Title: flg22 versus mock treatment: leaf apoplastic wash fluid metabolites in Arabidopsis thaliana Col-0

flg22 is a 22-amino-acid peptide from bacterial flagellin. The leaf receptor FLS2 recognizes it and triggers pattern-triggered immunity, the first layer of plant defence against bacteria. Leaves of wild-type Col-0 plants were infiltrated with 100 nM flg22 or with DMSO in water, and the apoplastic fluid was washed out eight hours later. Its polar metabolites were then measured by gas chromatography-mass spectrometry.

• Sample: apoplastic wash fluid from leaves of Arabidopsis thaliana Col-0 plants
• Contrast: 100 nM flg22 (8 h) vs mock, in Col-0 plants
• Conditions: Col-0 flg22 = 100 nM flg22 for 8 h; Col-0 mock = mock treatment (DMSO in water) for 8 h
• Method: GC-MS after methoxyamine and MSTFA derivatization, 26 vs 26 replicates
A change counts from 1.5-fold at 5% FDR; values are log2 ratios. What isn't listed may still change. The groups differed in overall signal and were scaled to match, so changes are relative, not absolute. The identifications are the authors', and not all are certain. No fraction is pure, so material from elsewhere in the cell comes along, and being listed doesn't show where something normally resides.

Of 69 compounds compared, none was higher and 1 lower in “Col-0 flg22” than in “Col-0 mock”.

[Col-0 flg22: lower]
Compound	Log2 ratio	Same direction in
Glyceric acid	-1.0	24/26

Glyceric acid, an intermediate of photorespiration and serine metabolism, is lower in wash fluid from flg22-treated leaves. Only one time point was sampled, so changes that arise earlier or later are not captured.